== Candida albicans MRPL10 (Mitochondrial 54S ribosomal protein YmL10/YmL18) ==

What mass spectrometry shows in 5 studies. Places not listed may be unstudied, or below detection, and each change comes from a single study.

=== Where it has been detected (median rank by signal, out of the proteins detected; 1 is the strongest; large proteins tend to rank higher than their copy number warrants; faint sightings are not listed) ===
- cultured cells [#1000 of 3600 (3 studies, 640 to 1200)]
- bone marrow-derived macrophages (Mus musculus with Candida albicans) [#3400 of 9300 (1 study)]

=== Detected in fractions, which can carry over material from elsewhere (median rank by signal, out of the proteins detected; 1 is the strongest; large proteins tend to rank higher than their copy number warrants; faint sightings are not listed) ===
- cultured cells, mitochondria [#370 of 2000 (1 study)]

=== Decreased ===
- Candida albicans SC5314 cells | Lee medium vs YNB minimal medium | 2.3-fold (n=4)